Title: Protein O-glucosyltransferase 1 (POGLUT1), Bos taurus [Q5E9Q1]

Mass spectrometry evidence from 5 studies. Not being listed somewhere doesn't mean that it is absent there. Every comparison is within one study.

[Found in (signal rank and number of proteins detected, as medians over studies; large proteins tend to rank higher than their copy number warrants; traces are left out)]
- myoblasts: #1600 of 4800 (1 study)
- cumulus cells: #1300 of 2100 (1 study)
- soft palate epithelial cells (Bos taurus with Foot-and-mouth disease virus): #1600 of 2400 (1 study)
- anterior pituitary: #2200 of 3800 (1 study)
- arcuate nucleus: #2500 of 4300 (1 study)